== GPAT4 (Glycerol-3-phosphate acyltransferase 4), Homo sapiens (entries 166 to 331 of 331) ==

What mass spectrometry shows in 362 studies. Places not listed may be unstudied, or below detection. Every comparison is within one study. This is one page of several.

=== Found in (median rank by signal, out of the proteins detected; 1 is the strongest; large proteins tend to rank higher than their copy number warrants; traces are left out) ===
- iPSC-derived microglia: rank 4200 of 6700 (2 studies, 3900 to 4600)
- HCCLM3 cells: rank 4000 of 5800 (1 study)
- TIG-3 cells: rank 4200 of 6700 (1 study)
- AsPC-1 cells: rank 4300 of 6700 (1 study)
- cancer cell lines: rank 4200 of 6600 (1 study)
- LNCaP cells: rank 4500 of 7600 (2 studies, 4300 to 4800)
- kidney tubular epithelial cells: rank 5000 of 9200 (1 study)
- LNCaP AI cells: rank 4300 of 6700 (1 study)
- induced pluripotent stem cells: rank 4700 of 7800 (10 studies, middle half 3500 to 5200)
- COR-L24 cells: rank 4900 of 8500 (1 study)
- HEK293 cells: rank 4600 of 7500 (19 studies, middle half 3800 to 4800)
- KM12C cells: rank 4400 of 6800 (1 study)
- articular chondrocytes: rank 4500 of 7200 (1 study)
- U-87 MG cells: rank 4700 of 7900 (2 studies, 4600 to 4800)
- SW480 cells: rank 4900 of 8500 (2 studies, 3900 to 5900)
- liver sinusoidal endothelial cells: rank 4400 of 6800 (1 study)
- SH-SY5Y cells: rank 4800 of 8000 (10 studies, middle half 3400 to 5300)
- embryonic stem cells: rank 5100 of 9000 (3 studies, 4400 to 5900)
- T47D cells: rank 4400 of 6900 (1 study)
- trophectoderm-like cells: rank 5000 of 8600 (1 study)
- lentoid bodies: rank 5000 of 8700 (1 study)
- fibroblasts (Homo sapiens with Human betaherpesvirus 5): rank 4500 of 6900 (1 study)
- induced neurons: rank 4700 of 7600 (3 studies, 4400 to 6100)
- HFFF-TERT fibroblasts (Homo sapiens with Human betaherpesvirus 5): rank 4300 of 6200 (1 study)
- HPAC cells: rank 4300 of 6100 (1 study)
- MFM223 and MDA-MB-231 cells: rank 4600 of 6900 (1 study)
- melanoma cells: rank 4700 of 7400 (1 study)
- enteroids: rank 4400 of 6300 (1 study)
- KCNR cells: rank 5100 of 8700 (1 study)
- PANC-1 cells: rank 4900 of 7800 (1 study)
- SU.86.86 cells: rank 4900 of 7900 (1 study)
- LPS141 cells: rank 5000 of 8200 (1 study)
- iPSC-derived cardiomyocytes: rank 4500 of 6500 (3 studies, 4000 to 5000)
- A-498 cells: rank 4800 of 7400 (1 study)
- A375 cells: rank 5000 of 8000 (3 studies, 3000 to 5200)
- MCF10A cells: rank 4800 of 7400 (3 studies, 3200 to 5800)
- cerebral organoids: rank 4600 of 6800 (3 studies, 3100 to 5200)
- Jurkat cells: rank 4900 of 7600 (4 studies, 4700 to 5200)
- hippocampal graft (Homo sapiens with Mus musculus): rank 5000 of 7600 (1 study)
- LS180 cells: rank 5900 of 11000 (1 study)
- THP-1 macrophages (Homo sapiens with Vaccinia virus): rank 4900 of 7200 (1 study)
- SK-MEL-2 cells: rank 5100 of 8000 (1 study)
- DAOY cells: rank 4800 of 7000 (1 study)
- hTERT RPE-1 cells: rank 5100 of 7800 (2 studies, 4500 to 5600)
- HAP1 cells: rank 4900 of 7100 (5 studies, 1300 to 5500)
- renal proximal tubular epithelial cells (Homo sapiens with BK polyomavirus): rank 5000 of 7500 (1 study)
- MDA-MB-468 cells: rank 5500 of 8800 (2 studies, 4700 to 6300)
- renal proximal tubular epithelial cells: rank 5100 of 7500 (1 study)
- NCI-H660 cells: rank 5700 of 9500 (1 study)
- SK-MEL-147 cells: rank 5200 of 8000 (1 study)
- blood outgrowth endothelial cells: rank 5400 of 8300 (1 study)
- lung endothelial cells: rank 5400 of 8500 (1 study)
- LP-1 cells: rank 5300 of 8100 (1 study)
- NCI-H1975 cells: rank 5300 of 7900 (1 study)
- NCI-H929 cells: rank 5500 of 8500 (1 study)
- MEG-01 cells: rank 5200 of 7400 (1 study)
- MAST109 cells: rank 5600 of 8700 (1 study)
- OPM-2 cells: rank 5400 of 8100 (1 study)
- BLM cells: rank 5300 of 7700 (1 study)
- kidney endothelial cells: rank 5600 of 8500 (1 study)
- NCI-H2030 cells: rank 5400 of 7900 (1 study)
- Mast97 cells: rank 5800 of 8700 (1 study)
- 1321N1 cells: rank 6400 of 11000 (1 study)
- liver endothelial cells: rank 5700 of 8400 (1 study)
- BT-20 cells: rank 5600 of 8100 (1 study)
- cardiac endothelial cells: rank 5800 of 8400 (1 study)
- lymphoma cell lines: rank 6000 of 9100 (1 study)
- HEK293 Flp-In cells: rank 5800 of 8400 (1 study)
- brain endothelial cells: rank 5900 of 8500 (1 study)
- lung: rank 6700 of 9800 (2 studies, 6100 to 7300)
- Merkel cell carcinoma xenograft tumor (Homo sapiens with Mus musculus): rank 7200 of 11000 (1 study)

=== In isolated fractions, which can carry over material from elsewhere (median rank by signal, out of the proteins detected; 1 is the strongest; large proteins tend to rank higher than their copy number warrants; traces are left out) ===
- HEK293T cells, REEP5-positive ER membrane vesicles: rank 170 of 3700 (1 study)
- HEK293T cells, SEC61b-positive ER membrane vesicles: rank 260 of 1700 (1 study)
- HEK293T cells, microsomes: rank 1400 of 6400 (1 study)
- NBL-S cells, plasma membrane: rank 1300 of 4800 (1 study)
- neuroblastoma xenograft, plasma membrane: rank 1200 of 4500 (1 study)
- NB-EBC1 cells, plasma membrane: rank 1400 of 5000 (1 study)
- A549 cells, early endosomes (Homo sapiens with Influenza A virus): rank 2000 of 7400 (1 study)
- A549 cells, late endosomes (Homo sapiens with Influenza A virus): rank 1900 of 7200 (1 study)
- glioblastoma cells, mitochondria-associated membranes: rank 2000 of 7500 (1 study)

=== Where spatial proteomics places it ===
- endoplasmic reticulum: U2OS cells, Flp-In 293 cells, MRC-5 cells, HEK293 cells, SGBS adipocytes, THP-1 cells, iNeurons, A549 cells

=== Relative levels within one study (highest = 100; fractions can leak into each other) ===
- bone cancer cell lines 100, skin cancer cell lines 95, central nervous system cancer cell lines 79, soft tissue cancer cell lines 70, down to haematopoietic and lymphoid cancer cell lines 43
- HCC1569 cells 100, BT-549 cells 98, HCC1937 cells 52, HCC1954 cells 46, down to HCC70 cells 29
- SUM149PT cells 100, MDA-MB-157 cells 84, HCC1419 cells 73, T47D cells 59, down to MCF7 cells 48
- G-361 cells 100, SK-MEL-3 cells 78, SK-MEL-1 cells 67, SH-4 cells 26, down to A375 cells 7
- ALL-PO cells 100, RCH-ACV cells 98, NALL-1 cells 84, MOLT-3 cells 82, down to CCRF-HSB-2 cells 46
- MIA PaCa-2 cells 100, SW1990 cells 57, AsPC-1 cells 54, HPAC cells 47, down to PANC-1 cells 26
- fractions of HEK293T cells: REEP5-positive ER membrane vesicles 100, microsomes 8, whole 3
- fractions of HEK293T cells: SEC61b-positive ER membrane vesicles 100, microsomes 17, whole 8
- fractions of MDA-MB-231 cells: blebbisomes 100, motile vesicles 94, large extracellular vesicles 89, small extracellular vesicles 21

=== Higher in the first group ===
- 22Rv1 prostate cancer cells vs benign RWPE-1 cells, both in MEM, in human 22Rv1 prostate cancer cells vs human RWPE-1 benign prostate epithelial cells: 2.2× (n=3)
- ITM2B knockdown vs control, in migrasomes purified from human 786-O renal carcinoma cells: 1.7× (n=3)
- thalidomide-degrader-resistant vs parental, in human A1847 ovarian cancer cells: 1.8× (n=4)
- TGS1 knockdown vs control shRNA, in human acute myeloid leukaemia cells: 1.5× (n=3)
- osteogenic induction for 14 days vs growth medium (day 0), mock control cells, in human ASC/TERT1 adipose-derived mesenchymal stem cells carrying an empty vector: 1.6× (n=3)
- EBV infection (28 days) vs uninfected, in primary B cells isolated from human peripheral blood and cultured: 1.5× (n=3)
- adipogenic differentiation (14 days) vs undifferentiated, in human bone marrow-derived mesenchymal stromal cells expanded in culture: quantified only in Adipocytes (n=5)
- cortical organoids (IDMA medium) vs undifferentiated iPSCs, in 10-week cortical organoids differentiated from human induced pluripotent stem cells vs human induced pluripotent stem cells (UCLiOO017-A-1 line): 2.2× (n=3)
- cortical organoids (BrainPhys medium) vs undifferentiated iPSCs, in 10-week cortical organoids differentiated from human induced pluripotent stem cells vs human induced pluripotent stem cells (UCLiOO017-A-1 line): 2.3× (n=3)
- Torin plus CK2 inhibitor vs Torin alone, in cultured human cells (FamC set): 1.3× (n=4)
- Torin plus ATR inhibitor vs Torin alone, in cultured human cells (FamC set): 1.5× (n=4)
- Torin plus CK2 inhibitor vs Torin alone, in cultured human cells (FamB set): 1.5× (n=4)
- Torin plus ATR inhibitor vs Torin alone, in cultured human cells (FamB set): 1.6× (n=4)
- gefitinib-resistant HCC827/GR vs parental HCC827, in human HCC827 lung adenocarcinoma cells: 2.9× (n=3)
- L444P GCase overexpression vs empty vector, in human Flp-In T-REx HEK293 cells inducibly expressing V5-FLAG-tagged GCase or empty vector: 1.3× (n=2)
- hypoxia (1% O2, 1 week) vs normoxia (21% O2), in human HEK293 wild-type cells: 1.6× (n=3)
- day 12 vs day 0 of neuronal differentiation, in H9 human embryonic stem cells differentiating into induced neurons by NGN2 induction: 1.3× (n=2)
- day 14 of neuronal induction vs undifferentiated iPSCs, in human iPSC-derived cells carrying doxycycline-inducible NGN2, cultured feeder-free: 1.7× (n=3)
- day 5 vs day 0 of doxycycline-induced NGN3 differentiation, in human NGN3-inducible iPSC-derived neurons (NGN3m line) differentiated in culture: 1.8× (n=3)
- day 5 vs day 3 of doxycycline-induced NGN3 differentiation, in human NGN3-inducible iPSC-derived neurons (NGN3m line) differentiated in culture: 1.9× (n=3)
- day 4 of differentiation vs day 0 iPSCs, in human Ff-I01 iPSCs differentiated into hepatocyte-like cells in 2D culture: 3.1× (n=2)
- day 7 of differentiation vs day 0 iPSCs, in human Ff-I01 iPSCs differentiated into hepatocyte-like cells in 2D culture: 2.4× (n=3)
- day 9 of differentiation vs day 0 iPSCs, in human Ff-I01 iPSCs differentiated into hepatocyte-like cells in 2D culture: 2.3× (n=3)
- day 11 of differentiation vs day 0 iPSCs, in human Ff-I01 iPSCs differentiated into hepatocyte-like cells in 2D culture: 2× (n=3)
- day 13 of differentiation vs day 0 iPSCs, in human Ff-I01 iPSCs differentiated into hepatocyte-like cells in 2D culture: 1.7× (n=3)
- day 15 of differentiation vs day 0, wild type, in human LUHMES cells differentiated towards neurons in culture: 1.6× (n=3)
- TGF-β1 (10 days) vs untreated, in human MCF10A cells: 1.5× (n=2)
- long-term estrogen-deprived (LTED) vs parental, both serum-starved and unstimulated, in human MCF7 breast cancer cells: 1.6× (n=3)
- palbociclib (7 days) vs DMSO, in serum-containing medium, in human MDA-MB-231 breast cancer cells: 1.5× (n=2)
- palbociclib (7 days) vs DMSO, serum-free medium for the last 24 h, in human MDA-MB-231 breast cancer cells: 1.4× (n=3)
- 5 uM brequinar (24 h) vs DMSO, in human PaTu-8988T pancreatic cancer cells: 1.5× (n=3)
- differentiated vs undifferentiated, wild type, in human SH-SY5Y neuroblastoma cells: 2.2× (n=3)
- 500 nM decitabine vs untreated, in human SKOV3-IP1 ovarian cancer cells: 2.2× (n=3)
- FB23-2 (8 µM, 24 h) vs DMSO, in patient-derived SU-DIPGXIII diffuse midline glioma cells: quantified only in FB23-2 (n=3)
- 20 nm ammonium gold nanoparticles (15 µg/mL, 24 h) vs untreated, in undifferentiated human THP-1 monocytic cells: 1.8× (n=3)
- Semliki Forest virus infection vs mock, in human THP-1 cells: 2.7× (n=4)
- 1 nM R1881 for 14 h vs DMSO, in human VCaP prostate cancer cells after 2 days in hormone-deprived medium: 1.9× (n=3)
- 1 nM R1881 for 28 h vs DMSO, in human VCaP prostate cancer cells after 2 days in hormone-deprived medium: 1.7× (n=3)

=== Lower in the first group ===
- riboflavin-deficient vs 1 µM riboflavin medium, 144 h, in human A375 melanoma cells: 1.5× (n=5)
- CR-1-31-B (10 nM, 36 h) vs DMSO, in human A375 melanoma cells: 1.6× (n=4)
- CR-1-31-B (10 nM, 36 h) vs DMSO, in BRAF-inhibitor-resistant human A375R melanoma cells selected with PLX4032: 1.8× (n=4)
- SARS-CoV-2 infection vs mock, in primary human brain astrocytes cultured from healthy cortical tissue: 1.3× (n=3)
- interferon gamma (600 ng/ml, 48 h) vs DMSO vehicle control, in colorectal cancer patient-derived organoid cells expanded in culture: 2.7× (n=3)
- Torin vs DMSO, in cultured human cells (FamC set): 1.4× (n=4)
- Torin vs DMSO, in cultured human cells (FamB set): 1.3× (n=4)
- orthochromatic stage vs polychromatophilic stage, in FACS-sorted erythroid cells from in vitro differentiation of human CD34+ hematopoietic stem and progenitor cells: 1.8× (n=4)
- TGFB1 (10 ng/mL, 48 h) vs untreated, in human HCCLM3 hepatocellular carcinoma cells: 2.2× (n=3)
- apical-out suspension culture vs Matrigel culture, both in differentiation medium for 6 days, in human jejunal enteroids derived from adult stem cells: 2.4× (n=4)
- chronic BRAF-inhibitor resistant vs parental, both DMSO-treated, in human K029A melanoma cells: 4.3× (n=3)
- STAU1 knockdown vs control, in human RD embryonal rhabdomyosarcoma cells: 1.8× (n=3)
- TBXT-inhibiting DARPin D4 vs control DARPin E3_5, both with non-targeting sgRNA, in human UM-Chor1 chordoma cells expressing Cas9: 2.4× (n=3)
- TBXT-inhibiting DARPin D4 vs control DARPin E3_5, both with IGFBP3 knockout, in human UM-Chor1 chordoma cells expressing Cas9: 2.7× (n=3)

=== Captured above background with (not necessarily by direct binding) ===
- 3xFLAG-AMBRA1 pull-down vs 3xFLAG alone, both with pevonedistat, in anti-FLAG pull-downs from human BT-12 atypical teratoid rhabdoid tumor cells: quantified only in BT12 AMBRA1 inhibitor (n=5)
- modified AMANZI A RNA pull-down vs sense control RNA pull-down, in RNA pull-downs from nuclear extract of human cultured cells: quantified only in AMANZI A modified (n=3)
- SLC6A8 wild-type pull-down vs GFP alone, in Strep-Tactin pull-downs from human HEK293 Jump-In cells expressing Strep-HA tagged bait: quantified only in SLC6A8 WT (n=2)
- TwinStrep-AMPK alpha1 pull-down vs vector control pull-down, in Strep affinity pull-downs from human HEK293T cells: 18× (n=3)
- FAM134B BiCAP pull-down vs control vector pull-down, in anti-GFP BiCAP pull-downs from human HEK293T cells co-expressing V1 and V2 constructs: quantified only in FAM134B (n=3)
- FAM134B BiCAP pull-down vs control vector pull-down, both with Torin 1, in anti-GFP BiCAP pull-downs from human HEK293T cells co-expressing V1 and V2 constructs: quantified only in FAM134B Torin (n=3)
- PLD3-FLAG pull-down vs untagged PLD3 control, in anti-FLAG pull-downs from human HEK293T cells co-expressing PLD3 and FICD: 11× (n=3)
- ER-tag anti-HA IP vs control-tag IP, in human HEK293T cells expressing EMC3-mScarlet epitope-tag constructs: quantified only in ER IP (n=3)
- TurboID-TMEM120A vs TurboID-NES, in streptavidin pull-downs from ER membrane fractions of human HEK293T cells treated with oleic acid: 14× (n=3)
- IRE1α-TurboID vs V5-TurboID control, both with tunicamycin, in streptavidin pull-downs of biotinylated proteins from human HMC-1.2 mast cell leukemia cells expressing IRE1α-TurboID vs streptavidin pull-downs of biotinylated proteins from human HMC-1.2 mast cell leukemia cells expressing V5-TurboID: quantified only in IRE1a TM (n=3)
- mEGFP-SEC22B pull-down vs mEGFP alone pull-down, in GFP-Trap pull-downs from lentivirally transduced human HUVECs: 10× (n=3)
- APH1A-miniTurbo pull-down vs GFP-miniTurbo, both DMSO, in streptavidin pull-downs of miniTurbo proximity labelling in human KBM7 cells: 4.4× (n=3)
- NS2A BioID vs negative control, in BioID proximity-labelled proteins from human T-REx HEK293 cells: 8.9× (n=3)
- NS2B BioID vs negative control, in BioID proximity-labelled proteins from human T-REx HEK293 cells: 11× (n=4)
- NS4A BioID vs negative control, in BioID proximity-labelled proteins from human T-REx HEK293 cells: 30× (n=4)
- NS4B BioID vs negative control, in BioID proximity-labelled proteins from human T-REx HEK293 cells: 15× (n=4)
- GFP-VPS4a pull-down vs GFP control pull-down, in anti-GFP pull-downs from human U2OS cells: 3.6× (n=3)
- Cav-1 pull-down vs IgG isotype control pull-down, in anti-Cav-1 pull-downs from human XG-21 myeloma cells vs anti-IgG isotype control pull-downs from human XG-21 myeloma cells: quantified only in Cav-1 IP (n=5)

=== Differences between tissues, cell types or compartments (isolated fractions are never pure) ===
- membrane/organelle fraction vs cytosol, resting cells, in Homo sapiens CD4+ T cells: 3.7× higher (n=3)
- microsomes vs cell lysate, in human HEK293T cells expressing cleavable epitope-tagged REEP5: 2.8× higher (n=3)
- microsomes vs cell lysate, in human HEK293T cells expressing cleavable epitope-tagged SEC61b: 2× higher (n=3)
- MoVes vs small EVs, in extracellular vesicles from human MDA-MB-231 breast cancer cells: 3.9× higher (n=3)

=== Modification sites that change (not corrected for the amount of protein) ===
- S136 phosphorylation (Q86UL3): copanlisib (24 h) vs vehicle control (24 h), in human pancreatic ductal adenocarcinoma cells: 2.5× higher (n=3)
- S136 phosphorylation (Q86UL3): copanlisib plus subasumstat (24 h) vs vehicle control (24 h), in human pancreatic ductal adenocarcinoma cells: 2.4× higher (n=3)